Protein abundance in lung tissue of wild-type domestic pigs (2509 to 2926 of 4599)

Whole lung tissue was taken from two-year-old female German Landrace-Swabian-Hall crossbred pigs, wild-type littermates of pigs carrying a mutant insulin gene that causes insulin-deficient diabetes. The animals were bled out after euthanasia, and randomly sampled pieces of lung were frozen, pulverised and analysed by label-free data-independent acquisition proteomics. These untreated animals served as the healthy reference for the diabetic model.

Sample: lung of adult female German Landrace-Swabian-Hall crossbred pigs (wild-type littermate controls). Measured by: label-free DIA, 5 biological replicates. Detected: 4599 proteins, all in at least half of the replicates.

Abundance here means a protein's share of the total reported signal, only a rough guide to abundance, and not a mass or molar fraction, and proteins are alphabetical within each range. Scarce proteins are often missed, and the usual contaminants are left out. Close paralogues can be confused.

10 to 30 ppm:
AAK1 (AP2-associated protein kinase 1); ABCB7 (ATP binding cassette subfamily B member 7); ABCC3 (ABC-type glutathione-S-conjugate transporter); ABHD16A (Alpha/beta hydrolase domain-containing protein 16A); ACAA1 (3-ketoacyl-CoA thiolase, peroxisomal isoform X1); ACACA (Acetyl-CoA carboxylase 1); ACSS2 (Propionate--CoA ligase); ADCY3 (Adenylate cyclase 3); ADO (2-aminoethanethiol (Cysteamine) dioxygenase); ADPGK (ADP dependent glucokinase); AGFG2 (Arf-GAP domain and FG repeat-containing protein 2 isoform X1); AGPAT1 (1-acyl-sn-glycerol-3-phosphate acyltransferase); AHCYL1 (Adenosylhomocysteinase like 1); AHSP (Alpha-hemoglobin-stabilizing protein); AIDA (Axin interactor, dorsalization associated); AKAP13 (Uncharacterized protein); AKAP7 (A-kinase anchoring protein 7); ALDH18A1 (Delta-1-pyrroline-5-carboxylate synthase); ALOX5 (Arachidonate 5-lipoxygenase); AMPD2 (AMP deaminase); ANKMY2 (Ankyrin repeat and MYND domain containing 2); AP1M2 (AP-1 complex subunit mu-2); AP1S1 (AP complex subunit sigma); AP1S2 (AP complex subunit sigma); AP3D1 (AP-3 complex subunit delta); APLP2 (Amyloid beta precursor like protein 2); APOBEC3B (CMP/dCMP-type deaminase domain-containing protein); APOD (Apolipoprotein D); ARF5 (ADP ribosylation factor 5); ARFGAP2 (ADP ribosylation factor GTPase activating protein 2).
ARHGAP18 (Rho GTPase activating protein 18); ARHGAP4 (Rho GTPase activating protein 4); ARHGEF12 (Rho guanine nucleotide exchange factor 12); ARHGEF7 (Rho guanine nucleotide exchange factor 7); ARRB2 (Arrestin beta 2); ASPA (Aspartoacylase); ASPH (Aspartate beta-hydroxylase); ATAD3A (AAA domain-containing protein); ATG7 (Ubiquitin-like modifier-activating enzyme ATG7); ATP1B1 (Sodium/potassium-transporting ATPase subunit beta-1); BAG6 (Large proline-rich protein BAG6); BAIAP2 (Brain-specific angiogenesis inhibitor 1-associated protein 2); BICD2 (BICD cargo adaptor 2); BIN1 (Bridging integrator 1); BMPER (BMP binding endothelial regulator); BORCS5 (BLOC-1-related complex subunit 5); BORCS6 (BLOC-1-related complex subunit 6); BRCC3 (Lys-63-specific deubiquitinase); C14H1orf198 (Chromosome 14 C1orf198 homolog); C4BPB (Uncharacterized protein); C5H12orf57 (Protein C10); CAD (Aspartate carbamoyltransferase); CARMIL1 (Capping protein regulator and myosin 1 linker 1); CASTOR1 (Cytosolic arginine sensor for mTORC1 subunit 1); CCDC12 (Uncharacterized protein); CCDC47 (Coiled-coil domain-containing protein 47); CCN2 (CCN family member 2); CD248 (CD248 molecule); CD276 (CD276 molecule); CD2BP2 (CD2 antigen cytoplasmic tail-binding protein 2).
CD46 (Membrane cofactor protein); CDC42BPA (Non-specific serine/threonine protein kinase); CDK11B (Protein kinase domain-containing protein); CDK5RAP3 (CDK5 regulatory subunit associated protein 3); CDK6 (Cyclin-dependent kinase 6); CENPV (Centromere protein V); CEP192 (Centrosomal protein 192); CERS2 (Ceramide synthase 2); CERT1 (Ceramide transfer protein); CFAP20 (Cilia-and flagella-associated protein 20); CFDP1 (Craniofacial development protein 1); CHCHD6 (Coiled-coil-helix-coiled-coil-helix domain containing 6); CHERP (Calcium homeostasis endoplasmic reticulum protein); CHMP5 (Uncharacterized protein); CHP1 (Calcineurin like EF-hand protein 1); CIAO1 (Probable cytosolic iron-sulfur protein assembly protein CIAO1); CISD2 (CDGSH iron sulfur domain 2); CKM (Creatine kinase M-type); CLASP2 (Cytoplasmic linker associated protein 2); CLDN18 (Claudin); CNOT1 (CCR4-NOT transcription complex subunit 1); COASY (Bifunctional coenzyme A synthase); COMMD10 (COMM domain containing 10); COMMD9 (COMM domain containing 9); COPS7A (COP9 signalosome subunit 7A); CPOX (Coproporphyrinogen oxidase); CPSF2 (Cleavage and polyadenylation specificity factor subunit 2); CRAT (Carnitine O-acetyltransferase); CRELD2 (Protein disulfide-isomerase); CRYM (Ketimine reductase mu-crystallin).
CST3 (Cystatin C); CTBP2 (C-terminal binding protein 2); CUL1 (Cullin 1); CUL2 (Cullin 2); CUL4B (CULLIN_2 domain-containing protein); CWC15 (Spliceosome-associated protein CWC15 homolog); CXADR (CXADR Ig-like cell adhesion molecule); CYBC1 (Essential for reactive oxygen species protein); CYP2S1 (Cytochrome P450); CYRIA (CYFIP related Rac1 interactor A); DCTN4 (Dynactin subunit 4); DDHD2 (DDHD domain containing 2); DDX42 (RNA helicase); DERPC (Uncharacterized protein); DHRS1 (Dehydrogenase/reductase 1); DHRS7B (Dehydrogenase/reductase 7B); DIS3L2 (DIS3-like exonuclease 2); DNAJA1 (DnaJ homolog subfamily A member 1 isoform 1); DNAJA3 (DnaJ homolog subfamily A member 3, mitochondrial isoform 1); DNAJB4 (DnaJ heat shock protein family (Hsp40) member B4); DNAJC7 (DnaJ heat shock protein family (Hsp40) member C7); DNASE1L1 (Deoxyribonuclease-1-like 1); DOCK10 (Dedicator of cytokinesis 10); DOCK4 (Dedicator of cytokinesis 4); DOCK8 (Dedicator of cytokinesis 8); DOK2 (Docking protein 2); DRG2 (Developmentally regulated GTP binding protein 2); DSG2 (Desmoglein 2); DTYMK (dTMP kinase); ECH1 (Enoyl-CoA hydratase 1).
ECHDC2 (Enoyl-CoA hydratase domain containing 2); EEFSEC (Eukaryotic elongation factor, selenocysteine-tRNA specific); EHBP1L1 (EH domain binding protein 1 like 1); EIF2B3 (Eukaryotic translation initiation factor 2B subunit gamma); EIF2B5 (eIF-2B GDP-GTP exchange factor subunit epsilon); EIF3M (Eukaryotic translation initiation factor 3 subunit M); EIF4G3 (Eukaryotic translation initiation factor 4 gamma 3); ELN (Elastin); EMC1 (ER membrane protein complex subunit 1); EML1 (EMAP like 1); ENSA (Alpha-endosulfine); EPB41L1 (FERM domain-containing protein); ERBIN (Erbin isoform X1); EXOC1 (Exocyst complex component 1); EXOC2 (Exocyst complex component 2); EXOC5 (Exocyst complex component 5); FAM136A (Protein FAM136A); FAM162A (Family with sequence similarity 162 member A); FAM3C (Protein FAM3C); FKBP10 (Peptidylprolyl isomerase); FKBP15 (Peptidylprolyl isomerase); FKBP8 (Peptidylprolyl isomerase); FNTB (Protein farnesyltransferase subunit beta); FOXK1 (Forkhead box K1); FUBP3 (Uncharacterized protein); FUNDC2 (FUN14 domain-containing protein 2); FYB1 (Uncharacterized protein); GAR1 (H/ACA ribonucleoprotein complex subunit); GART (Trifunctional purine biosynthetic protein adenosine-3); GATM (Glycine amidinotransferase, mitochondrial).
GBP2 (GB1/RHD3-type G domain-containing protein); GCN1 (GCN1 activator of EIF2AK4); GFM1 (Elongation factor G, mitochondrial); GGA1 (ADP-ribosylation factor-binding protein GGA1 isoform 1); GGH (Folate gamma-glutamyl hydrolase); GIT2 (ARF GTPase-activating protein GIT2 isoform 5); GJA5 (Gap junction protein); GLUL (Glutamine synthetase); GLYR1 (Glyoxylate reductase 1 homolog); GNA14 (G protein subunit alpha 14); GOLGA2 (GOLGA2L5 domain-containing protein); GOLIM4 (Golgi integral membrane protein 4); GOLM1 (Golgi membrane protein 1); GRIPAP1 (GRIP1 associated protein 1); GSK3A ([Tau protein] kinase); GUCY1A2 (Guanylate cyclase); HEXIM1 (Uncharacterized protein); HIBCH (3-hydroxyisobutyryl-CoA hydrolase, mitochondrial); HM13 (Histocompatibility minor 13); HMBS (Hydroxymethylbilane synthase); HMCN1 (Hemicentin-1); HMGN5 (High mobility group nucleosome-binding domain-containing protein 5); HRAS (GTPase HRas isoform 1); HS1BP3 (HCLS1 binding protein 3); HSD17B8 ((3R)-3-hydroxyacyl-CoA dehydrogenase); HSPH1 (Heat shock 110 kDa protein); HYAL2 (Hyaluronidase); IBA57 (Iron-sulfur cluster assembly factor IBA57); ICAM3 (Intercellular adhesion molecule 3); IFI44 (Interferon induced protein 44).
IFI44L (Interferon induced protein 44 like); IGF2R (Insulin like growth factor 2 receptor); IK (IK cytokine); IKBIP (Uncharacterized protein); IKBKG (NF-kappa-B essential modulator); ILVBL (2-hydroxyacyl-CoA lyase 2); INPP5A (Inositol-polyphosphate 5-phosphatase); INPP5B (Phosphoinositide 5-phosphatase); INPP5D (Phosphatidylinositol-3,4,5-trisphosphate 5-phosphatase); IQSEC1 (IQ motif and Sec7 domain ArfGEF 1); IRF3 (Interferon regulatory factor 3); ISCU (Iron-sulfur cluster assembly enzyme); ITGA7 (Integrin subunit alpha 7); ITGA9 (Integrin alpha-9); ITSN1 (Uncharacterized protein); ITSN2 (Intersectin 2); JPT1 (Jupiter microtubule associated homolog 1); LARS1 (Leucyl-tRNA synthetase); LMF2 (Lipase maturation factor); LOC100624077 (Endogenous retrovirus group V member 2 Env polyprotein); LOC102161780 (Ig-like domain-containing protein); LOC110259374 (MLV-related proviral Env polyprotein); LPCAT2 (Lysophosphatidylcholine acyltransferase 2); LRBA (LPS responsive beige-like anchor protein); LRRC40 (Uncharacterized protein); LZTFL1 (Leucine zipper transcription factor-like protein 1); M6PR (Cation-dependent mannose-6-phosphate receptor isoform 1); MAP2K1 (Dual specificity mitogen-activated protein kinase kinase 1); MATN2 (Matrilin 2); MBD2 (Methyl-CpG binding domain protein 2).
MDC1 (Mediator of DNA damage checkpoint protein 1); MFSD10 (Major facilitator superfamily domain containing 10); MIA3 (Transport and Golgi organization protein 1 homolog isoform 1); MPI (Mannose-6-phosphate isomerase); MPP1 (55 kDa erythrocyte membrane protein); MRGPRF (Mas-related G-protein coupled receptor member F isoform X1); MRRF (Mitochondrial ribosome recycling factor); MTHFR (Methylenetetrahydrofolate reductase); MTM1 (Myotubularin); MTREX (Exosome RNA helicase MTR4); MVD (Diphosphomevalonate decarboxylase); MYEF2 (Myelin expression factor 2); NAA10 (N-alpha-acetyltransferase 10, NatA catalytic subunit); NAA15 (N-alpha-acetyltransferase 15, NatA auxiliary subunit); NADK2 (NAD kinase 2, mitochondrial); NCBP2 (Nuclear cap-binding protein subunit 2); NCKAP1L (NCK associated protein 1 like); NDUFA8 (Complex I-19kD); NDUFB9 (Complex I-B22); NDUFS6 (NADH dehydrogenase [ubiquinone] iron-sulfur protein 6, mitochondrial); NEDD8 (Ubiquitin-like protein NEDD8); NEK9 (NIMA related kinase 9); NFKBIE (NFKB inhibitor epsilon); NGLY1 (N-glycanase 1); NHP2 (Ribonucloprotein); NMI (N-myc and STAT interactor); NMT1 (Glycylpeptide N-tetradecanoyltransferase); NOL4L (COMM domain-containing protein 7 isoform X3); NOSIP (Nitric oxide synthase-interacting protein); NRBP1 (Nuclear receptor binding protein 1).
NSDHL (Sterol-4-alpha-carboxylate 3-dehydrogenase, decarboxylating isoform X1); NUP133 (Nucleoporin 133); NUP153 (Nucleoporin 153); NUP205 (Nucleoporin 205); NUP35 (Nucleoporin NUP53); NUP62 (Nucleoporin 62); OS9 (OS9 endoplasmic reticulum lectin); OSBPL1A (Oxysterol-binding protein); P3H1 (Procollagen-proline 3-dioxygenase); P4HA1 (Procollagen-proline 4-dioxygenase); PAG1 (Phosphoprotein membrane anchor with glycosphingolipid microdomains 1); PAIP1 (MIF4G domain-containing protein); PAK4 (Non-specific serine/threonine protein kinase); PALS1 (MAGUK p55 subfamily member 5); PAPLN (Papilin, proteoglycan like sulfated glycoprotein); PAPSS2 (3'-phosphoadenosine-5'-phosphosulfate synthase); PARP3 (Poly [ADP-ribose] polymerase); PARP4; PDCL3 (Phosducin like 3); PDE12 (2',5'-phosphodiesterase 12 isoform 1); PDE6D (Retinal rod rhodopsin-sensitive cGMP 3',5'-cyclic phosphodiesterase subunit delta); PDP1 (Pyruvate dehyrogenase phosphatase catalytic subunit 1); PDPK1 (3-phosphoinositide-dependent protein kinase 1); PDPR (Pyruvate dehydrogenase phosphatase regulatory subunit); PDS5A (PDS5 cohesin associated factor A); PDXDC1 (Uncharacterized protein); PFKM (ATP-dependent 6-phosphofructokinase, muscle type); PI16 (Peptidase inhibitor 16); PI4K2A (Phosphatidylinositol 4-kinase type 2); PIK3AP1 (Phosphoinositide-3-kinase adaptor protein 1).
PLEKHA6 (Pleckstrin homology domain containing A6); PLPP1 (Phospholipid phosphatase 1); PLXND1 (Plexin D1); PNKP (Polynucleotide kinase 3'-phosphatase); POGLUT2 (Protein O-glucosyltransferase 2); POLDIP3 (DNA polymerase delta interacting protein 3); POLR1C (DNA-directed RNA polymerases I and III subunit RPAC1); PON1 (Paraoxonase); PPP1R3D (Protein phosphatase 1 regulatory subunit); PPP2R5E (Serine/threonine-protein phosphatase 2A 56 kDa regulatory subunit); PPP4C (Serine/threonine-protein phosphatase); PPP5C (Serine/threonine-protein phosphatase); PPP6R3 (Protein phosphatase 6 regulatory subunit 3); PRPF3 (Pre-mRNA-splicing factor 3); PRPF4 (Pre-mRNA processing factor 4); PRPSAP1 (Phosphoribosyl pyrophosphate synthetase associated protein 1); PRRC1 (Proline rich coiled-coil 1); PRRC2C (Proline rich coiled-coil 2C); PSCA (Prostate stem cell antigen); PSME3 (Proteasome activator complex subunit 3); PSPH (O-phosphoserine phosphohydrolase); PTBP3 (Polypyrimidine tract binding protein 3); PTPN23 (Protein tyrosine phosphatase non-receptor type 23); PTPRF (Protein-tyrosine-phosphatase); PTPRM (Protein-tyrosine-phosphatase); PUM1 (Pumilio RNA binding family member 1); RAB11FIP5 (Uncharacterized protein); RAB24 (RAB24, member RAS oncogene family); RAB3GAP1 (Rab3 GTPase-activating protein catalytic subunit); RAB4B (RAB4B, member RAS oncogene family).
RABL6 (RAB, member RAS oncogene family like 6); RAI14 (Retinoic acid induced 14); RANGAP1 (RanGAP1_C domain-containing protein); RARRES2 (Chemerin); RASA1 (RAS p21 protein activator 1); RBM10 (RNA binding motif protein 10); RBM22 (Pre-mRNA-splicing factor RBM22); RDH13 (Retinol dehydrogenase 13); RECK (Reversion inducing cysteine rich protein with kazal motifs); RIPK1 (Receptor interacting serine/threonine kinase 1); RNASET2 (Ribonuclease T2); RPL37A (Ribosomal protein L37a); RPS6KA1 (Ribosomal protein S6 kinase); RPS6KA5 (Ribosomal protein S6 kinase A5); RUFY3 (Protein RUFY3 isoform 1); RWDD1 (DFRP_C domain-containing protein); SARM1 (NAD(+) hydrolase SARM1); SART1 (Spliceosome associated factor 1, recruiter of U4/U6.U5 tri-snRNP); SCRN2 (Secernin 2); SDC2 (Syndecan); SDHC (Succinate dehydrogenase cytochrome b560 subunit, mitochondrial); SEC24D (SEC24 homolog D, COPII coat complex component); SEC62 (Translocation protein SEC62); SEC63 (J domain-containing protein); SEL1L (SEL1L adaptor subunit of ERAD E3 ubiquitin ligase); SELENOF (Selenoprotein F); SEMA7A (Uncharacterized protein); SEPTIN1 (Septin 1); SERPINB8 (Serpin B8 isoform a); SHROOM2 (Uncharacterized protein).
SHTN1 (Shootin-1); SIN3A (Paired amphipathic helix protein Sin3a); SIRPA (Uncharacterized protein); SLC12A2 (Solute carrier family 12 member 2); SLC1A5 (Amino acid transporter); SLC27A4 (Solute carrier family 27 member 4); SMAD2 (Mothers against decapentaplegic homolog); SMAP1 (Small ArfGAP 1); SMARCB1 (SWI/SNF-related matrix-associated actin-dependent regulator of chromatin subfamily B member 1); SMARCD2 (SWIB/MDM2 domain-containing protein); SMARCE1 (SWI/SNF related, matrix associated, actin dependent regulator of chromatin, subfamily e, member 1); SMPD2 (Sphingomyelin phosphodiesterase 2); SNAP29 (Synaptosome associated protein 29); SNRPD1 (Small nuclear ribonucleoprotein Sm D1); SNX17 (Sorting nexin-17); SORT1 (Sortilin 1); SPATA18 (Mitochondria-eating protein); SPN (Sialophorin); SPRYD4 (SPRY domain-containing protein 4); SRP9 (SRP9-21 domain-containing protein); SRSF5 (Serine and arginine rich splicing factor 5); STAG2 (Cohesin subunit SA-2 isoform b); STAT2 (Signal transducer and activator of transcription 2); STBD1 (CBM20 domain-containing protein); STK26 (Serine/threonine kinase 26); STK4 (Non-specific serine/threonine protein kinase); STRN3 (Striatin 3); STUB1 (STIP1 homology and U-box containing protein 1); STX3 (Syntaxin 3); STXBP5 (Syntaxin binding protein 5).
SUMF2 (Sulfatase-modifying factor 2 isoform b); TACC1 (TACC_C domain-containing protein); TAF15 (TATA-box binding protein associated factor 15); TAPT1 (Transmembrane anterior posterior transformation 1); TBC1D17 (TBC1 domain family member 17); TBC1D5 (TBC1 domain family member 5); TBX2 (T-box 2 protein); TBXAS1 (Thromboxane-A synthase); TCIRG1 (V-type proton ATPase subunit a); TERB1 (NEDD8-activating enzyme E1 regulatory subunit); THEMIS2 (Protein THEMIS2 isoform 3); TKFC (Triokinase/FMN cyclase); TM9SF3 (Transmembrane 9 superfamily member); TMEM11 (Transmembrane protein 11); TMEM263 (Transmembrane protein 263); TNFAIP2 (TNF alpha induced protein 2); TOM1L2 (Target of myb1 like 2 membrane trafficking protein); TOMM40 (Translocase of outer mitochondrial membrane 40); TOMM5 (Mitochondrial import receptor subunit TOM5); TPK1 (Thiamine diphosphokinase); TPRKB (TP53RK binding protein); TRA2A (Transformer 2 alpha homolog); TRAPPC12 (Trafficking protein particle complex 12); TRAPPC2L (Trafficking protein particle complex subunit 2-like protein); TRAPPC5 (Trafficking protein particle complex subunit 5); TRIM47 (Tripartite motif containing 47); TRIOBP (PH domain-containing protein); TRIP6 (Uncharacterized protein); TRNT1 (tRNA nucleotidyl transferase 1); U2SURP (U2 snRNP associated SURP domain containing).
UBA3 (NEDD8-activating enzyme E1 catalytic subunit); UBE2G2 (Ubiquitin conjugating enzyme E2 G2); UBE2H (Ubiquitin conjugating enzyme E2 H); UBE4A (Ubiquitination factor E4A); UNC13D (Unc-13 homolog D); UROD (Uroporphyrinogen decarboxylase); USP39 (U4/U6.U5 tri-snRNP-associated protein 2); VCPIP1 (Ubiquitinyl hydrolase 1); VPS16 (Vacuolar protein sorting-associated protein 16 homolog); VPS28 (Vacuolar protein sorting-associated protein 28 homolog); VPS33A (Vacuolar protein sorting 33A homolog); VPS35L (VPS35 endosomal protein-sorting factor-like); VPS37C (VPS37C subunit of ESCRT-I); VPS39 (VPS39 subunit of HOPS complex); WASHC4 (WASH complex subunit 4); WASHC5 (WASH complex subunit 5); WASL (Neural Wiskott-Aldrich syndrome protein); WDR44 (WD repeat-containing protein 44); WDR48 (USP1-associated factor 1); WNK1 (Serine/threonine-protein kinase WNK1); XRCC6 (ATP-dependent DNA helicase 2 subunit 1); XRN2 (5'-3' exoribonuclease); YTHDF3 (YTH N6-methyladenosine RNA binding protein 3); ZBP1 (Z-DNA binding protein 1); ZBTB8OS (Protein archease); ZC3HC1 (Zinc finger C3HC-type containing 1); ZCCHC8 (TRAMP-like complex RNA-binding factor ZCCHC8); ZNF326 (Uncharacterized protein).